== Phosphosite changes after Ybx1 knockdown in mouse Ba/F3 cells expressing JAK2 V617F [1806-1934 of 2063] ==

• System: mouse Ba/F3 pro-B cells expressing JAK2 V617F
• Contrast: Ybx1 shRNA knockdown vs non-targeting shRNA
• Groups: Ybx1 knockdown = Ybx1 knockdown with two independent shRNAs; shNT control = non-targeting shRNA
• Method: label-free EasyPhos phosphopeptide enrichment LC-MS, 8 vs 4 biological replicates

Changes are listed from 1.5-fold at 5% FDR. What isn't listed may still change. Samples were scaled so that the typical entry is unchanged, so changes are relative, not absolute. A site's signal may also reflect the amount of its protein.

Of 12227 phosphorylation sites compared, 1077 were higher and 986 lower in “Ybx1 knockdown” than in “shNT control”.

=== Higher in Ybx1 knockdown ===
• Taf1 S1684 (Transcription initiation factor TFIID subunit 1) [Q80UV9]	1.6-fold, 8/8 agree, q=0.02
• Zfand3 S129 (AN1-type zinc finger protein 3) [Q497H0]	1.6-fold, 8/8 agree, q=0.007
• Nup153 S520 (Nuclear pore complex protein Nup153) [E9Q3G8]	1.6-fold, 6/6 agree, q=0.005
• Arfgap3 T202 (ADP-ribosylation factor GTPase-activating protein 3) [Q9D8S3]	1.6-fold, 8/8 agree, q=0.04
• Specc1 S355 (Cytospin-B) [Q5SXY1]	1.6-fold, 8/8 agree, q=0.04
• Dhx57 S128 (Putative ATP-dependent RNA helicase DHX57) [Q6P5D3]	1.6-fold, 8/8 agree, q=0.01
• Cdk11b S272 (Cyclin-dependent kinase 11B) [P24788]	1.6-fold, 8/8 agree, q=0.02
• Med1 T1217 (Mediator of RNA polymerase II transcription subunit 1) [Q925J9]	1.6-fold, 8/8 agree, q=0.04
• Tax1bp1 T11 (Tax1-binding protein 1 homolog) [Q3UKC1]	1.6-fold, 8/8 agree, q=0.003
• Pa2g4 S363 (Proliferation-associated protein 2G4) [P50580]	1.6-fold, 8/8 agree, q=0.006
• Srsf5 S245 (Serine/arginine-rich splicing factor 5) [O35326]	1.6-fold, 8/8 agree, q=0.005
• Apc S1370 and/or S1384 (Adenomatous polyposis coli protein) [Q61315]	1.6-fold, 8/8 agree, q=0.004
• Cbx8 S229 (Chromobox protein homolog 8) [Q9QXV1]	1.6-fold, 7/7 agree, q=0.03
• Cracd S7 (Capping protein-inhibiting regulator of actin dynamics) [Q5PR69]	1.6-fold, 5/5 agree, q=0.05
• Atad5 S727 (ATPase family AAA domain-containing protein 5) [Q4QY64]	1.6-fold, 8/8 agree, q=0.03
• Prp4k S368 (Serine/threonine-protein kinase PRP4 homolog) [Q61136]	1.6-fold, 8/8 agree, q=0.02
• Ncor1 S2451 (Nuclear receptor corepressor 1) [Q60974]	1.6-fold, 8/8 agree, q=0.01
• Rffl S243 (E3 ubiquitin-protein ligase rififylin) [Q6ZQM0]	1.6-fold, 8/8 agree, q=0.003
• Pkp4 S272 (Plakophilin-4) [Q68FH0]	1.6-fold, 8/8 agree, q=0.001
• Prl7a2 S202 and/or S203 (Prolactin-7A2) [O54831]	1.6-fold, 7/7 agree, q=0.005
• Atad5 S1004 (ATPase family AAA domain-containing protein 5) [Q4QY64]	1.6-fold, 6/6 agree, q=0.02
• Mark2 S390 (Serine/threonine-protein kinase MARK2) [Q05512]	1.6-fold, 7/7 agree, q=0.01
• Map7d1 S548 (MAP7 domain-containing protein 1) [A2AJI0]	1.6-fold, 8/8 agree, q=0.01
• Rictor S1173 and/or S1176 (Rapamycin-insensitive companion of mTOR) [Q6QI06]	1.6-fold, 8/8 agree, q=0.03
• Pias1 S466 and/or S467 and/or S468 (E3 SUMO-protein ligase PIAS1) [O88907]	1.6-fold, 8/8 agree, q=0.02
• H1-3 S105 (Histone H1.3) [P43277]	1.6-fold, 8/8 agree, q=0.02
• Bclaf1 S267 (Bcl-2-associated transcription factor 1) [Q8K019]	1.6-fold, 8/8 agree, q=0.04
• Gbf1 S1311 (Golgi-specific brefeldin A-resistance guanine nucleotide exchange factor 1) [Q6DFZ1]	1.6-fold, 8/8 agree, q=0.002
• Epc1 T532 (Enhancer of polycomb homolog 1) [Q8C9X6]	1.6-fold, 5/5 agree, q=0.01
• Clspn S742 (Claspin) [Q80YR7]	1.6-fold, 8/8 agree, q=0.02
• Aff1 S183 (AF4/FMR2 family member 1) [O88573]	1.6-fold, 8/8 agree, q=0.03
• Lmnb1 T21 (Lamin-B1) [P14733]	1.6-fold, 8/8 agree, q=0.004
• Aff1 S132 (AF4/FMR2 family member 1) [O88573]	1.6-fold, 7/7 agree, q=0.03
• Srrm1 S797 (Serine/arginine repetitive matrix protein 1) [Q52KI8]	1.6-fold, 8/8 agree, q=0.008
• Mcm3 S672 (DNA replication licensing factor MCM3) [P25206]	1.6-fold, 8/8 agree, q=0.002
• Zcchc17 S114 (Zinc finger CCHC domain-containing protein 17) [Q9ESX4]	1.6-fold, 8/8 agree, q=0.02
• Nup153 S527 (Nuclear pore complex protein Nup153) [E9Q3G8]	1.6-fold, 6/6 agree, q=0.005
• Ndc1 T439 and/or T448 (Nucleoporin NDC1) [Q8VCB1]	1.6-fold, 8/8 agree, q=0.03
• Pacsin2 S373 (Protein kinase C and casein kinase substrate in neurons protein 2) [Q9WVE8]	1.6-fold, 7/7 agree, q=0.02
• Arfgef2 S621 (Brefeldin A-inhibited guanine nucleotide-exchange protein 2) [A2A5R2]	1.6-fold, 8/8 agree, q=0.04
• Plekhg3 S736 (Pleckstrin homology domain-containing family G member 3) [Q4VAC9]	1.6-fold, 7/7 agree, q=0.009
• Ccnd3 S264 (G1/S-specific cyclin-D3) [P30282]	1.6-fold, 8/8 agree, q=0.002
• Sfpq T679 (Splicing factor, proline- and glutamine-rich) [Q8VIJ6]	1.6-fold, 7/7 agree, q=0.03
• Phactr4 S117 (Phosphatase and actin regulator 4) [Q501J7]	1.6-fold, 8/8 agree, q=0.005
• Prr12 S909 (Proline-rich protein 12) [E9PYL2]	1.6-fold, 8/8 agree, q=0.01
• Pcnx3 S1953 (Pecanex-like protein 3) [Q8VI59]	1.6-fold, 4/4 agree, q=0.05
• Atxn2 S741 (Ataxin-2) [O70305]	1.6-fold, 8/8 agree, q=0.002
• Zfpm1 S793 (Zinc finger protein ZFPM1) [O35615]	1.6-fold, 8/8 agree, q=0.02
• Tom1 S208 (Target of Myb1 membrane trafficking protein) [O88746]	1.6-fold, 5/5 agree, q=0.03
• Smarcad1 S50 (SWI/SNF-related matrix-associated actin-dependent regulator of chromatin subfamily A containing DEAD/H box 1) [Q04692]	1.6-fold, 8/8 agree, q=0.03
• Rgs14 S199 (Regulator of G-protein signaling 14) [P97492]	1.6-fold, 6/6 agree, q=0.01
• Prp4k S366 (Serine/threonine-protein kinase PRP4 homolog) [Q61136]	1.6-fold, 8/8 agree, q=0.02
• Rere S613 (Arginine-glutamic acid dipeptide repeats protein) [Q80TZ9]	1.6-fold, 7/7 agree, q=0.03
• Kat7 S102 (Histone acetyltransferase KAT7) [Q5SVQ0]	1.5-fold, 8/8 agree, q=0.02
• Srrm1 S463 (Serine/arginine repetitive matrix protein 1) [Q52KI8]	1.5-fold, 8/8 agree, q=0.001
• Tmem245 S12 (Transmembrane protein 245) [B1AZA5]	1.5-fold, 8/8 agree, q=0.01
• Smim24 S109 and/or S110 (Small integral membrane protein 24) [Q0VG18]	1.5-fold, 8/8 agree, q=0.03
• Crtc3 S4 (CREB-regulated transcription coactivator 3) [Q91X84]	1.5-fold, 5/5 agree, q=0.03
• Srsf6 S310 (Serine/arginine-rich splicing factor 6) [Q3TWW8]	1.5-fold, 8/8 agree, q=0.01
• Eeig2 S197 (EEIG family member 2) [Q8BQS4]	1.5-fold, 8/8 agree, q=0.03
• Exoc1 S470 (Exocyst complex component 1) [Q8R3S6]	1.5-fold, 8/8 agree, q=0.002
• Zfhx2 S1122 (Zinc finger homeobox protein 2) [Q2MHN3]	1.5-fold, 5/5 agree, q=0.04
• Pabir1 S140 and/or S144 (P2R1A-PPP2R2A-interacting phosphatase regulator 1) [Q9DB52]	1.5-fold, 8/8 agree, q=0.008
• Eef1d S60 (Elongation factor 1-delta) [P57776]	1.5-fold, 8/8 agree, q=0.05

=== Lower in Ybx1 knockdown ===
• Cdca3 S67 (Cell division cycle-associated protein 3) [Q99M54]	1.6-fold, 6/6 agree, q=0.008
• Nfil3 S210 (Nuclear factor interleukin-3-regulated protein) [O08750]	1.6-fold, 8/8 agree, q=0.009
• Arhgef7 S164 (Rho guanine nucleotide exchange factor 7) [Q9ES28]	1.6-fold, 6/6 agree, q=0.01
• Nktr S1148 (NK-tumor recognition protein) [P30415]	1.6-fold, 8/8 agree, q=0.001
• Kpna6 S6 (Importin subunit alpha-7) [O35345]	1.6-fold, 7/7 agree, q=0.003
• Plekha7 T867 (Pleckstrin homology domain-containing family A member 7) [Q3UIL6]	1.6-fold, 3/3 agree, q=0.04
• Ehmt2 S193 (Histone-lysine N-methyltransferase EHMT2) [Q9Z148]	1.6-fold, 8/8 agree, q=0.04
• Srgap3 S895 (SLIT-ROBO Rho GTPase-activating protein 3) [Q812A2]	1.6-fold, 7/7 agree, q=0.03
• Ranbp2 T2342 (E3 SUMO-protein ligase RanBP2) [Q9ERU9]	1.6-fold, 8/8 agree, q=0.01
• Bclaf1 S656 (Bcl-2-associated transcription factor 1) [Q8K019]	1.6-fold, 8/8 agree, q=0.007
• Prag1 S219 (Inactive tyrosine-protein kinase PRAG1) [Q571I4]	1.6-fold, 3/3 agree, q=0.04
• Wrnip1 S77 (ATPase WRNIP1) [Q91XU0]	1.6-fold, 2/2 agree, q=0.04
• Ino80 S3 (Chromatin-remodeling ATPase INO80) [Q6ZPV2]	1.6-fold, 7/7 agree, q=0.01
• Pcnx3 S1909 (Pecanex-like protein 3) [Q8VI59]	1.6-fold, 7/7 agree, q=0.02
• Trpm7 S1502 (Transient receptor potential cation channel subfamily M member 7) [Q923J1]	1.6-fold, 8/8 agree, q=0.001
• Rtn4 S953 (Reticulon-4) [Q99P72]	1.6-fold, 7/7 agree, q=0.01
• Ppp1r9b S100 (Neurabin-2) [Q6R891]	1.6-fold, 6/6 agree, q=0.04
• Reps1 S708 (RalBP1-associated Eps domain-containing protein 1) [O54916]	1.6-fold, 8/8 agree, q=0.01
• Mark4 S423 (MAP/microtubule affinity-regulating kinase 4) [Q8CIP4]	1.6-fold, 7/7 agree, q=0.02
• Mcmbp S298 (Mini-chromosome maintenance complex-binding protein) [Q8R3C0]	1.6-fold, 8/8 agree, q=0.02
• Nufip2 S113 (FMR1-interacting protein NUFIP2) [Q5F2E7]	1.6-fold, 7/7 agree, q=0.02
• Parg S297 (Poly(ADP-ribose) glycohydrolase) [O88622]	1.6-fold, 3/3 agree, q=0.01
• Nfkbib S346 (NF-kappa-B inhibitor beta) [Q60778]	1.6-fold, 8/8 agree, q=0.04
• Dcps S100 (m7GpppX diphosphatase) [Q9DAR7]	1.6-fold, 8/8 agree, q=0.02
• Map4 S1046 (Microtubule-associated protein 4) [P27546]	1.6-fold, 8/8 agree, q=0.03
• Pygo2 T301 (Pygopus 2) [Q80V76]	1.6-fold, 8/8 agree, q=0.002
• Tmcc2 S435 (Transmembrane and coiled-coil domains protein 2) [Q80W04]	1.5-fold, 7/7 agree, q=0.04
• Zbtb21 S1003 (Zinc finger and BTB domain containing 21) [E9Q3R9]	1.5-fold, 7/7 agree, q=0.02
• Ybx1 S100 (Y-box-binding protein 1) [P62960]	1.5-fold, 8/8 agree, q=0.005
• Mdc1 T623 (Mediator of DNA damage checkpoint protein 1) [Q5PSV9]	1.5-fold, 7/7 agree, q=0.04
• Casp8ap2 S560 (CASP8-associated protein 2) [Q9WUF3]	1.5-fold, 8/8 agree, q=0.04
• Gcfc2 S118 (Intron Large complex component GCFC2) [Q8BKT3]	1.5-fold, 7/7 agree, q=0.01
• Ubr1 S15 (E3 ubiquitin-protein ligase UBR1) [O70481]	1.5-fold, 8/8 agree, q=0.01
• Rbm4b S86 (RNA-binding protein 4B) [Q8VE92]	1.5-fold, 8/8 agree, q=0.04
• Znf609 S361 (Zinc finger protein 609) [Q8BZ47]	1.5-fold, 4/4 agree, q=0.02
• Blm S260 (RecQ-like DNA helicase BLM) [O88700]	1.5-fold, 3/3 agree, q=0.05
• Znf451 S1032 (E3 SUMO-protein ligase ZNF451) [Q8C0P7]	1.5-fold, 4/4 agree, q=0.02
• Baz2a S135 (Bromodomain adjacent to zinc finger domain protein 2A) [Q91YE5]	1.5-fold, 8/8 agree, q=0.01
• Zfat S648 (Zinc finger protein ZFAT) [Q7TS63]	1.5-fold, 7/7 agree, q=0.02
• Pnpla7 S379 (Patatin-like phospholipase domain-containing protein 7) [A2AJ88]	1.5-fold, 7/7 agree, q=0.01
• Polr2m S268 (DNA-directed RNA polymerase II subunit GRINL1A) [Q6P6I6]	1.5-fold, 8/8 agree, q=0.02
• Eloa S309 (Elongin-A) [Q8CB77]	1.5-fold, 8/8 agree, q=0.005
• Trerf1 T752 (Transcriptional-regulating factor 1) [Q8BXJ2]	1.5-fold, 5/5 agree, q=0.03
• Rbm33 S816 (RNA-binding protein 33) [Q9CXK9]	1.5-fold, 8/8 agree, q=0.007
• Rif1 S2144 (Telomere-associated protein RIF1) [Q6PR54]	1.5-fold, 8/8 agree, q=0.009
• Ncapg S965 (Non-SMC condensin I complex, subunit G) [E9PWG6]	1.5-fold, 8/8 agree, q=0.007
• Znf609 S467 (Zinc finger protein 609) [Q8BZ47]	1.5-fold, 8/8 agree, q=0.009
• Suv39h2 S455 (Histone-lysine N-methyltransferase SUV39H2) [Q9EQQ0]	1.5-fold, 8/8 agree, q=0.02
• Ivns1abp S322 (Influenza virus NS1A-binding protein homolog) [Q920Q8]	1.5-fold, 8/8 agree, q=0.005
• Map1s S670 (Microtubule-associated protein 1S) [Q8C052]	1.5-fold, 8/8 agree, q=0.008
• Pogz S1334 (Pogo transposable element with ZNF domain) [Q8BZH4]	1.5-fold, 7/8 agree, q=0.04
• Tp53bp1 S382 (TP53-binding protein 1) [P70399]	1.5-fold, 8/8 agree, q=0.002
• Arpc1b S310 (Actin-related protein 2/3 complex subunit 1B) [Q9WV32]	1.5-fold, 6/6 agree, q=0.02
• Ralbp1 S463 (RalA-binding protein 1) [Q62172]	1.5-fold, 8/8 agree, q=0.002
• Nolc1 T594 (Nucleolar and coiled-body phosphoprotein 1) [E9Q5C9]	1.5-fold, 8/8 agree, q=0.01
• Rcsd1 S297 (CapZ-interacting protein) [Q3UZA1]	1.5-fold, 8/8 agree, q=0.02
• Cdk12 S422 (Cyclin-dependent kinase 12) [Q14AX6]	1.5-fold, 8/8 agree, q=0.005
• Rffl S254 (E3 ubiquitin-protein ligase rififylin) [Q6ZQM0]	1.5-fold, 8/8 agree, q=0.04
• Brwd1 S1830 (Bromodomain and WD repeat-containing protein 1) [Q921C3]	1.5-fold, 8/8 agree, q=0.01
• Rev1 S299 (DNA repair protein REV1) [Q920Q2]	1.5-fold, 6/6 agree, q=0.04
• Arid4b S296 (AT-rich interactive domain-containing protein 4B) [A2CG63]	1.5-fold, 7/7 agree, q=0.04
• Zc3h12a S394 (Endoribonuclease ZC3H12A) [Q5D1E7]	1.5-fold, 5/5 agree, q=0.01
• Rnmt T34 (mRNA cap guanine-N(7) methyltransferase) [Q9D0L8]	1.5-fold, 8/8 agree, q=0.02
• Aak1 S844 (AP2-associated protein kinase 1) [Q3UHJ0]	1.5-fold, 7/7 agree, q=0.02
• Cbfa2t3 S39 (Protein CBFA2T3) [O54972]	1.5-fold, 6/6 agree, q=0.02